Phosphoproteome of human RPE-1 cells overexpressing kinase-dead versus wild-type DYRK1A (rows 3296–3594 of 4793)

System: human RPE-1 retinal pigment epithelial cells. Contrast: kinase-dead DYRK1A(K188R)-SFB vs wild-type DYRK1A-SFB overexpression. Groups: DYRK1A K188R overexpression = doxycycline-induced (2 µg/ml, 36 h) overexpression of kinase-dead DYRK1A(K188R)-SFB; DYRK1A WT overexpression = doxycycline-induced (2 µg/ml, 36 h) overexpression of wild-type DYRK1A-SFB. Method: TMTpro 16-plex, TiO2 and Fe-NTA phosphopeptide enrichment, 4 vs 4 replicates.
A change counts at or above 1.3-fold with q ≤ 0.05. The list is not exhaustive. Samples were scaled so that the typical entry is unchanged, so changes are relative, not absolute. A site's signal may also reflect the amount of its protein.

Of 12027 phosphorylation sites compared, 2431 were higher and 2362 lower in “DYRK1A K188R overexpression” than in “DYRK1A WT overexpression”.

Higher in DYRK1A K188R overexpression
NOP2 S812 [P46087]: 1.6×, 4/4 agree, q=0.03; RANBP3 S126 [Q9H6Z4]: 1.6×, 4/4 agree, q=0.0004; HMOX1 T252 [P09601]: 1.6×, 4/4 agree, q=0.006; NAV2 S1168 [A0A0A0MTL4]: 1.6×, 4/4 agree, q=0.04; SAMHD1 S33 [Q9Y3Z3]: 1.6×, 4/4 agree, q=0.008; SMARCAD1 S132 [Q9H4L7]: 1.6×, 4/4 agree, q=0.01; PARD3 T579 [Q8TEW0]: 1.6×, 4/4 agree, q=0.03; ERAL1 S173 [O75616]: 1.6×, 4/4 agree, q=0.04; MAP4 S868 [P27816]: 1.6×, 4/4 agree, q=0.003; NUP93 S75 [Q8N1F7]: 1.6×, 4/4 agree, q=0.04; TRIM17 S59 [Q9Y577]: 1.6×, 4/4 agree, q=0.003; ETS1 S267 [P14921]: 1.6×, 4/4 agree, q=0.03; KLC2 S557 [Q9H0B6]: 1.6×, 4/4 agree, q=0.0005; TP53BP1 S999 [Q12888]: 1.6×, 4/4 agree, q=0.01; AHNAK S5552 [Q09666]: 1.6×, 4/4 agree, q=0.001; RCAN1 S163 [P53805]: 1.6×, 4/4 agree, q=0.0005; MLLT4 S1681 [A8MQ02]: 1.6×, 4/4 agree, q=0.005; CCAR2 S671 [Q8N163]: 1.6×, 4/4 agree, q=0.04; NOP2 S732 [P46087]: 1.6×, 4/4 agree, q=0.001; AHNAK2 S4477 [Q8IVF2]: 1.6×, 4/4 agree, q=0.008; PAGR1 S237 [Q9BTK6]: 1.6×, 4/4 agree, q=0.004; PDCD11 S1498 [Q14690]: 1.6×, 4/4 agree, q=0.004; BRD1 S128 [O95696]: 1.6×, 4/4 agree, q=0.02; SH3PXD2A S694 [H0Y507]: 1.6×, 4/4 agree, q=0.02; TOM1 S376 [O60784]: 1.6×, 4/4 agree, q=0.02.
CLASP2 S455 [O75122]: 1.6×, 4/4 agree, q=0.001; RASSF8 S387 [Q8NHQ8]: 1.6×, 4/4 agree, q=0.05; DUSP16 S501 [Q9BY84]: 1.6×, 4/4 agree, q=0.002; UTRN S1405 [P46939]: 1.6×, 4/4 agree, q=0.001; EEF1B2 S140 [P24534]: 1.6×, 4/4 agree, q=0.02; RHEB S175 [Q15382]: 1.6×, 4/4 agree, q=0.0001; ZFYVE19 S354 [Q96K21]: 1.6×, 4/4 agree, q=0.03; EPB41L3 S962 [Q9Y2J2]: 1.6×, 4/4 agree, q=0.003; RIC8A S502 [Q9NPQ8]: 1.6×, 4/4 agree, q=0.007; TACC1 S276 [O75410]: 1.6×, 4/4 agree, q=0.005; ETV3 S29 [P41162]: 1.6×, 4/4 agree, q=0.03; RNFT2 S125 [Q96EX2]: 1.6×, 4/4 agree, q=0.007; POLDIP3 S44 [Q9BY77]: 1.6×, 4/4 agree, q=0.002; HNRNPA3 S375 [P51991]: 1.6×, 4/4 agree, q=0.006; AHNAK S5582 [Q09666]: 1.6×, 4/4 agree, q=0.04; CCDC53 S99 [H0YGN0]: 1.6×, 4/4 agree, q=0.01; SEC16A S1964 [O15027]: 1.6×, 4/4 agree, q=0.003; SH3BP5L S362 [Q7L8J4]: 1.6×, 4/4 agree, q=0.001; KAT7 S102 [O95251]: 1.6×, 4/4 agree, q=0.02; C2CD3 S2132 [Q4AC94]: 1.6×, 4/4 agree, q=0.0009; MCM6 S762 [Q14566]: 1.6×, 4/4 agree, q=0.004; EGFR T996 [E9PFD7]: 1.6×, 4/4 agree, q=0.003; UHRF2 S683 [Q96PU4]: 1.6×, 4/4 agree, q=0.05; ARL6IP4 S57 [Q66PJ3]: 1.6×, 4/4 agree, q=0.0002; MAN2A1 S82 [Q16706]: 1.6×, 4/4 agree, q=0.002.
DYNC1LI2 S383 and/or S391 [O43237]: 1.6×, 4/4 agree, q=0.01; PCM1 S872 [Q15154]: 1.6×, 4/4 agree, q=0.004; PCNP S156 [Q8WW12]: 1.6×, 4/4 agree, q=0.0008; CNNM3 S700 [Q8NE01]: 1.6×, 4/4 agree, q=0.04; TESK1 S437 [Q15569]: 1.6×, 4/4 agree, q=0.009; SLC38A10 S882 [Q9HBR0]: 1.6×, 4/4 agree, q=0.004; TMX1 S270 [Q9H3N1]: 1.6×, 4/4 agree, q=0.006; SCAF4 T237 [O95104]: 1.6×, 4/4 agree, q=0.02; CSNK1E S389 [P49674]: 1.6×, 4/4 agree, q=0.0007; CLASP1 S594 [Q7Z460]: 1.6×, 4/4 agree, q=0.004; FLJ33167 S126 [D3DP56]: 1.6×, 4/4 agree, q=0.001; EXOC6 S446 [Q8TAG9]: 1.6×, 4/4 agree, q=0.02; MARCKS S81 [P29966]: 1.6×, 4/4 agree, q=0.02; TANC1 S1855 [Q9C0D5]: 1.6×, 4/4 agree, q=0.001; MATR3 S4 [P43243]: 1.6×, 4/4 agree, q=0.003; CEP170B S656 [J3KQR7]: 1.6×, 4/4 agree, q=0.04; GATA2 S192 [P23769]: 1.6×, 4/4 agree, q=0.007; HDGF S239 [P51858]: 1.6×, 4/4 agree, q=0.02; CEP170B S1180 [J3KQR7]: 1.6×, 4/4 agree, q=0.01; TMEM201 S454 [Q5SNT2]: 1.6×, 4/4 agree, q=0.02; MLF2 S216 [Q15773]: 1.6×, 4/4 agree, q=0.002; ALDOA S46 [P04075]: 1.6×, 4/4 agree, q=0.006; ARL6IP6 S60 [Q8N6S5]: 1.6×, 4/4 agree, q=0.002; MAP1B S1625 [P46821]: 1.6×, 4/4 agree, q=0.02; ARHGEF10 S379 [O15013]: 1.6×, 4/4 agree, q=0.004.
CSNK1D S331 [P48730]: 1.6×, 4/4 agree, q=0.002; CIC T2227 [Q96RK0]: 1.6×, 4/4 agree, q=0.02; NSD3 T148 [Q9BZ95]: 1.6×, 4/4 agree, q=0.01; C2CD5 S852 [Q86YS7]: 1.6×, 4/4 agree, q=0.03; HTATSF1 S389 [O43719]: 1.6×, 4/4 agree, q=0.003; ZC3HC1 S338 [Q86WB0]: 1.6×, 4/4 agree, q=0.005; PKN1 S562 [Q16512]: 1.6×, 4/4 agree, q=0.01; NDC1 S406 [Q9BTX1]: 1.6×, 4/4 agree, q=0.003; CCP110 S372 [O43303]: 1.6×, 4/4 agree, q=0.002; TPD52L2 S149 [O43399]: 1.6×, 4/4 agree, q=0.002; RBM15B S552 [Q8NDT2]: 1.6×, 4/4 agree, q=0.0005; ZNF280C S80 [Q8ND82]: 1.6×, 4/4 agree, q=0.0004; PBX2 S330 [P40425]: 1.6×, 4/4 agree, q=0.04; R3HDM2 S349 [Q9Y2K5]: 1.6×, 4/4 agree, q=0.0007; ARHGEF18 T1345 [Q6ZSZ5]: 1.6×, 4/4 agree, q=0.009; RCAN1 S167 [P53805]: 1.6×, 4/4 agree, q=0.0006; DDX39B T172 [Q13838]: 1.6×, 4/4 agree, q=0.02; EBNA1BP2 S270 [Q99848]: 1.6×, 4/4 agree, q=0.01; SPEN S1354 [Q96T58]: 1.6×, 4/4 agree, q=0.01; TCEAL3 S121 [Q969E4]: 1.6×, 4/4 agree, q=0.001; BUD13 S127 [Q9BRD0]: 1.6×, 4/4 agree, q=0.006; LMNA S429 [P02545]: 1.6×, 4/4 agree, q=0.005; CIT S1432 [O14578]: 1.6×, 4/4 agree, q=0.0007; TRIOBP S2053 [Q9H2D6]: 1.6×, 4/4 agree, q=0.04; SIRT1 S47 [Q96EB6]: 1.6×, 4/4 agree, q=0.0003.
MATR3 S157 [P43243]: 1.6×, 4/4 agree, q=0.0007; CCDC137 S19 [Q6PK04]: 1.6×, 4/4 agree, q=0.001; BUD13 T123 [Q9BRD0]: 1.6×, 4/4 agree, q=0.01; HNRNPA1 S368 [P09651]: 1.6×, 4/4 agree, q=0.02; PLEC S125 [Q15149]: 1.6×, 4/4 agree, q=0.0003; MECOM S726 [Q03112]: 1.6×, 4/4 agree, q=0.01; RBM42 S171 [Q9BTD8]: 1.6×, 4/4 agree, q=0.001; ZMYND8 S475 [Q9ULU4]: 1.6×, 4/4 agree, q=0.008; LASP1 S146 [Q14847]: 1.6×, 4/4 agree, q=0.04; NUCB1 S369 [Q02818]: 1.6×, 4/4 agree, q=0.005; NIPBL S284 [Q6KC79]: 1.6×, 4/4 agree, q=0.01; ZFHX3 S1204 [Q15911]: 1.6×, 4/4 agree, q=0.009; HNRNPA2B1 S212 [P22626]: 1.6×, 4/4 agree, q=0.003; RECQL S634 [P46063]: 1.6×, 4/4 agree, q=0.0003; SCRIB T394 [A0A0G2JMS7]: 1.6×, 4/4 agree, q=0.02; CDK16 S78 [Q00536]: 1.6×, 4/4 agree, q=0.05; DPYSL2 T509 [Q16555]: 1.6×, 4/4 agree, q=0.0002; AHNAK S5589 [Q09666]: 1.6×, 4/4 agree, q=0.006; SH3RF1 S724 [Q7Z6J0]: 1.6×, 4/4 agree, q=0.001; MDM1 S314 [Q8TC05]: 1.6×, 4/4 agree, q=0.02; AHNAK T4564 [Q09666]: 1.6×, 4/4 agree, q=0.0004; SCAF1 S548 [Q9H7N4]: 1.6×, 4/4 agree, q=0.02; MTRR S171 [Q9UBK8]: 1.6×, 4/4 agree, q=0.004; CLN6 S23 [Q9NWW5]: 1.6×, 4/4 agree, q=0.004; DOCK5 S1756 [Q9H7D0]: 1.6×, 4/4 agree, q=0.02.
USP24 S1943 [Q9UPU5]: 1.6×, 4/4 agree, q=0.003; AKAP11 S273 [Q9UKA4]: 1.6×, 4/4 agree, q=0.02; EIF4EBP2 T70 [Q13542]: 1.6×, 4/4 agree, q=0.03; JADE1 S703 [Q6IE81]: 1.6×, 4/4 agree, q=0.006; ZNF516 S116 [Q92618]: 1.6×, 4/4 agree, q=0.005; BRAP S97 [Q7Z569]: 1.6×, 4/4 agree, q=0.007; SMARCA4 S1417 [P51532]: 1.6×, 4/4 agree, q=0.006; ZC3HC1 S335 [Q86WB0]: 1.6×, 4/4 agree, q=0.0002; HABP4 S7 [Q5JVS0]: 1.6×, 4/4 agree, q=0.001; PRRC2A T1347 [P48634]: 1.6×, 4/4 agree, q=0.02; CEP170 S636 [Q5SW79]: 1.6×, 4/4 agree, q=0.002; MMTAG2 S177 [Q9BU76]: 1.6×, 4/4 agree, q=0.01; MAP4 T1150 [P27816]: 1.6×, 4/4 agree, q=0.005; CUL3 S737 [Q13618]: 1.6×, 4/4 agree, q=0.001; GOLM1 S191 [Q8NBJ4]: 1.6×, 4/4 agree, q=0.04; EXOC1 S470 [Q9NV70]: 1.6×, 4/4 agree, q=0.02; MAP7D2 S557 [Q96T17]: 1.6×, 4/4 agree, q=0.0005; EXOC4 T237 [Q96A65]: 1.6×, 4/4 agree, q=0.01; HNRNPK S216 [P61978]: 1.6×, 4/4 agree, q=0.02; CTPS1 S575 [P17812]: 1.6×, 4/4 agree, q=0.0005; ZMYM4 T217 [Q5VZL5]: 1.6×, 4/4 agree, q=0.02; ZNF202 T465 [O95125]: 1.6×, 4/4 agree, q=0.03; RNF168 S134 [Q8IYW5]: 1.6×, 4/4 agree, q=0.03; GP1BA T454 and/or T455 and/or T456 [A0A0C4DGZ8]: 1.6×, 4/4 agree, q=0.02; MGA S924 [Q8IWI9]: 1.6×, 4/4 agree, q=0.003.

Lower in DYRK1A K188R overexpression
LEMD3 S140 [Q9Y2U8]: 1.5×, 4/4 agree, q=0.003; UFD1 S129 [Q92890]: 1.5×, 4/4 agree, q=0.008; NDRG1 S326 and/or T328 [Q92597]: 1.5×, 4/4 agree, q=0.004; ABLIM1 S116 [J3QSX6]: 1.5×, 4/4 agree, q=0.02; BET1 S50 [O15155]: 1.5×, 4/4 agree, q=0.002; TNS1 S1373 [Q9HBL0]: 1.5×, 4/4 agree, q=0.0002; SAMD8 S13 [A0A0A0MRR2]: 1.5×, 4/4 agree, q=0.001; A0A1P0AZG4 S642: 1.5×, 4/4 agree, q=0.02; NUFIP2 S629 [Q7Z417]: 1.5×, 4/4 agree, q=0.01; PLXNA3 S1607 [P51805]: 1.5×, 4/4 agree, q=0.001.
PTPRK Y858 [Q15262]: 1.5×, 4/4 agree, q=0.02; DNMT3A S105 [Q9Y6K1]: 1.5×, 4/4 agree, q=0.001; FAM53C S234 [Q9NYF3]: 1.5×, 4/4 agree, q=0.01; KIAA1328 S507 [Q86T90]: 1.5×, 4/4 agree, q=0.009; SLC12A6 S1029 [Q9UHW9]: 1.5×, 4/4 agree, q=0.005; FGF2 S242 [A0A087WUF6]: 1.5×, 4/4 agree, q=0.04; CTNND1 S230 [O60716]: 1.5×, 4/4 agree, q=0.003; ENO1 T41 [P06733]: 1.5×, 4/4 agree, q=0.008; MAP4 S822 [P27816]: 1.5×, 4/4 agree, q=0.005; MICAL3 S687 [Q7RTP6]: 1.5×, 4/4 agree, q=0.001.
ZYX S308 [Q15942]: 1.5×, 4/4 agree, q=0.002; PRKDC S4026 [P78527]: 1.5×, 4/4 agree, q=0.003; NOL6 S289 [Q9H6R4]: 1.5×, 4/4 agree, q=0.005; PEAK1 S792 [Q9H792]: 1.5×, 4/4 agree, q=0.0004; PJA1 T277 [Q8NG27]: 1.5×, 4/4 agree, q=0.01; TNKS1BP1 S1620 [Q9C0C2]: 1.5×, 4/4 agree, q=0.0003; DBN1 S337 [Q16643]: 1.5×, 4/4 agree, q=0.002; CLDN1 S206 [O95832]: 1.5×, 4/4 agree, q=0.02; CNTNAP1 S1383 [P78357]: 1.5×, 4/4 agree, q=0.02; SPATA2L S217 [Q8IUW3]: 1.5×, 4/4 agree, q=0.0008.
TNIK S640 [Q9UKE5]: 1.5×, 4/4 agree, q=0.005; DOP1B S714 [Q9Y3R5]: 1.5×, 4/4 agree, q=0.005; PIK3R4 S861 [Q99570]: 1.5×, 4/4 agree, q=0.005; ACTB S323 [P60709]: 1.5×, 4/4 agree, q=0.0006; BCLAF3 S106 [A2AJT9]: 1.5×, 4/4 agree, q=0.03; DAAM1 T675 [Q9Y4D1]: 1.5×, 4/4 agree, q=0.03; PVR T416 [P15151]: 1.5×, 4/4 agree, q=0.02; DNAJC30 S39 [Q96LL9]: 1.5×, 4/4 agree, q=0.001; RRP9 T74 [O43818]: 1.5×, 4/4 agree, q=0.02; CAPRIN2 T873 [Q6IMN6]: 1.5×, 4/4 agree, q=0.03.
CTTN S438 [Q14247]: 1.5×, 4/4 agree, q=0.03; HAUS6 S908 [Q7Z4H7]: 1.5×, 4/4 agree, q=0.002; MYL12A T134 [P19105]: 1.5×, 4/4 agree, q=0.003; PRKAR2A S99 [P13861]: 1.5×, 4/4 agree, q=0.007; PHACTR4 S118 [Q8IZ21]: 1.5×, 4/4 agree, q=0.01; PHRF1 S1034 [Q9P1Y6]: 1.5×, 4/4 agree, q=0.01; CMTM4 S183 [Q8IZR5]: 1.5×, 4/4 agree, q=0.03; OPTN S177 [Q96CV9]: 1.5×, 4/4 agree, q=0.006; AHNAK S93 [Q09666]: 1.5×, 4/4 agree, q=0.002; PHB1 S213 [P35232]: 1.5×, 4/4 agree, q=0.007.
LMO7 S217 [Q8WWI1]: 1.5×, 4/4 agree, q=0.007; SBF1 T1138 [O95248]: 1.5×, 4/4 agree, q=0.003; VIM S419 [P08670]: 1.5×, 4/4 agree, q=0.002; NPM1 S88 [P06748]: 1.5×, 4/4 agree, q=0.003; ATP11B S1154 [Q9Y2G3]: 1.5×, 4/4 agree, q=0.01; MRPL55 S85 [Q7Z7F7]: 1.5×, 4/4 agree, q=0.03; LIMCH1 S973 [Q9UPQ0]: 1.5×, 4/4 agree, q=0.002; AJM1 S109 [C9J069]: 1.5×, 4/4 agree, q=0.006; ARHGEF11 S245 [O15085]: 1.5×, 4/4 agree, q=0.04; MYBBP1A S11 [Q9BQG0]: 1.5×, 4/4 agree, q=0.0006.
PPIP5K2 S1006 [O43314]: 1.5×, 4/4 agree, q=0.01; LMNA S628 [P02545]: 1.5×, 4/4 agree, q=0.001; IL17RA S629 [Q96F46]: 1.5×, 4/4 agree, q=0.03; NANS T277 [Q9NR45]: 1.5×, 4/4 agree, q=0.02; IRF2BPL S658 [Q9H1B7]: 1.5×, 4/4 agree, q=0.01; AHNAK S5739 [Q09666]: 1.5×, 4/4 agree, q=0.007; ABL1 T692 [P00519]: 1.5×, 4/4 agree, q=0.01; NUFIP2 S652 [Q7Z417]: 1.5×, 4/4 agree, q=0.03; ANXA1 S37 [P04083]: 1.5×, 4/4 agree, q=0.01; LRRFIP1 S68 [Q32MZ4]: 1.5×, 4/4 agree, q=0.009.
STK11IP S389 [Q8N1F8]: 1.5×, 4/4 agree, q=0.01; TRAPPC11 S71 [Q7Z392]: 1.5×, 4/4 agree, q=0.001; SLC45A4 S425 [Q5BKX6]: 1.5×, 4/4 agree, q=0.02; ARHGAP10 S591 [A1A4S6]: 1.5×, 4/4 agree, q=0.002; SMARCAD1 S96 [Q9H4L7]: 1.5×, 4/4 agree, q=0.007; NECTIN2 T410 [Q92692]: 1.5×, 4/4 agree, q=0.0008; CALCOCO1 S563 [Q9P1Z2]: 1.5×, 4/4 agree, q=0.001; FAM171A1 S358 [Q5VUB5]: 1.5×, 4/4 agree, q=0.002; DDR2 S467 [Q16832]: 1.5×, 4/4 agree, q=0.05; UFL1 S458 [O94874]: 1.5×, 4/4 agree, q=0.009.
CCDC6 S327 [Q16204]: 1.5×, 4/4 agree, q=0.03; EPB41L3 T401 [Q9Y2J2]: 1.5×, 4/4 agree, q=0.01; RBM14 S582 [Q96PK6]: 1.5×, 4/4 agree, q=0.002; ACBD3 S54 [Q9H3P7]: 1.5×, 4/4 agree, q=0.009; LARP1 S631 [Q6PKG0]: 1.5×, 4/4 agree, q=0.02; DNAJC30 T140 [Q96LL9]: 1.5×, 4/4 agree, q=0.02; RFX7 S1225 [Q2KHR2]: 1.5×, 4/4 agree, q=0.05; MAPKBP1 S761 [O60336]: 1.5×, 4/4 agree, q=0.01; IRS2 S1176 [Q9Y4H2]: 1.5×, 4/4 agree, q=0.006; PDZD8 S975 [Q8NEN9]: 1.5×, 4/4 agree, q=0.02.
WBP1L S158 [Q9NX94]: 1.5×, 4/4 agree, q=0.005; ELFN2 S451 [Q5R3F8]: 1.5×, 4/4 agree, q=0.02; BAHD1 S101 [Q8TBE0]: 1.5×, 4/4 agree, q=0.008; SRRM2 S2581 [Q9UQ35]: 1.5×, 4/4 agree, q=0.002; VDAC3 T4 [Q9Y277]: 1.5×, 4/4 agree, q=0.03; TBC1D15 S675 [Q8TC07]: 1.5×, 4/4 agree, q=0.008; BACE1 S498 [P56817]: 1.5×, 4/4 agree, q=0.006; NADK2 S367 [Q4G0N4]: 1.5×, 4/4 agree, q=0.03; RPS7 S4 [P62081]: 1.5×, 4/4 agree, q=0.004; KANK2 S375 [Q63ZY3]: 1.5×, 4/4 agree, q=0.003.
RRAGC S15 [Q9HB90]: 1.5×, 4/4 agree, q=0.006; TRAK1 S393 [Q9UPV9]: 1.5×, 4/4 agree, q=0.02; SCRIB S1367 [A0A0G2JMS7]: 1.5×, 4/4 agree, q=0.02; RSF1 T1305 [Q96T23]: 1.5×, 4/4 agree, q=0.002; MAP4 S1073 [P27816]: 1.5×, 4/4 agree, q=0.002; RPS17 S113 [P08708]: 1.5×, 4/4 agree, q=0.007; CPNE7 S628 [Q9UBL6]: 1.5×, 4/4 agree, q=0.003; NEK9 T254 [Q8TD19]: 1.5×, 4/4 agree, q=0.04; EIF5B S214 [A0A087WUT6]: 1.5×, 4/4 agree, q=0.009; HUWE1 T2889 [Q7Z6Z7]: 1.5×, 4/4 agree, q=0.006.
PTOV1 S34 [Q86YD1]: 1.5×, 4/4 agree, q=0.02; TANC1 S339 [Q9C0D5]: 1.5×, 4/4 agree, q=0.02; ARHGEF11 S35 [O15085]: 1.5×, 4/4 agree, q=0.0007; GRAMD1A T277 [Q96CP6]: 1.5×, 4/4 agree, q=0.02; EPHA2 S901 [P29317]: 1.5×, 4/4 agree, q=0.0006; CLASP1 S559 [Q7Z460]: 1.5×, 4/4 agree, q=0.005; MYO18A S1640 [Q92614]: 1.5×, 4/4 agree, q=0.0007; BPTF S2471 [Q12830]: 1.5×, 4/4 agree, q=0.0007; PRPSAP2 S227 [O60256]: 1.5×, 4/4 agree, q=0.003; NHSL3 S421 [Q9P206]: 1.5×, 4/4 agree, q=0.01.
AHNAK S4908 [Q09666]: 1.5×, 4/4 agree, q=0.002; PDE4DIP S1277 [A0A087WVF8]: 1.5×, 4/4 agree, q=0.02; TJP2 T455 [Q9UDY2]: 1.5×, 4/4 agree, q=0.008; F11R S264 [A0A087WY82]: 1.5×, 4/4 agree, q=0.001; HCFC1 S2020 [P51610]: 1.5×, 4/4 agree, q=0.002; FLNA T2599 [P21333]: 1.5×, 4/4 agree, q=0.02; MTFR1L S103 [Q9H019]: 1.5×, 4/4 agree, q=0.006; MBD2 S407 [Q9UBB5]: 1.5×, 4/4 agree, q=0.003; FRMD6 S445 [G3V4T7]: 1.5×, 4/4 agree, q=0.03; BRF2 S353 [Q9HAW0]: 1.5×, 4/4 agree, q=0.01.
CBARP S399 [Q8N350]: 1.5×, 4/4 agree, q=0.007; RIOK2 S382 and/or S385 [Q9BVS4]: 1.5×, 4/4 agree, q=0.02; HERC1 S4857 [Q15751]: 1.5×, 4/4 agree, q=0.01; LMNA S277 [P02545]: 1.5×, 4/4 agree, q=0.01; PRRC2B S226 [Q5JSZ5]: 1.5×, 4/4 agree, q=0.003; BOD1L1 T2956 [Q8NFC6]: 1.5×, 4/4 agree, q=0.004; PRKDC T2638 [P78527]: 1.5×, 4/4 agree, q=0.008; LMO7 S1500 [Q8WWI1]: 1.5×, 4/4 agree, q=0.01; MB21D2 S439 [Q8IYB1]: 1.5×, 4/4 agree, q=0.03; SRRM2 S1579 [Q9UQ35]: 1.5×, 4/4 agree, q=0.001.
STRIP2 S329 [Q9ULQ0]: 1.5×, 4/4 agree, q=0.01; SHROOM3 S677 [Q8TF72]: 1.5×, 4/4 agree, q=0.003; CDC42EP3 S144 [Q9UKI2]: 1.5×, 4/4 agree, q=0.009; SRPK2 S494 [P78362]: 1.5×, 4/4 agree, q=0.001; ANKRD34A S487 [Q69YU3]: 1.5×, 4/4 agree, q=0.01; SRRM2 S508 [Q9UQ35]: 1.5×, 4/4 agree, q=0.02; IRS2 S1203 [Q9Y4H2]: 1.5×, 4/4 agree, q=0.003; RB1CC1 S653 [Q8TDY2]: 1.5×, 4/4 agree, q=0.003; ZRANB1 S697 [Q9UGI0]: 1.5×, 4/4 agree, q=0.05.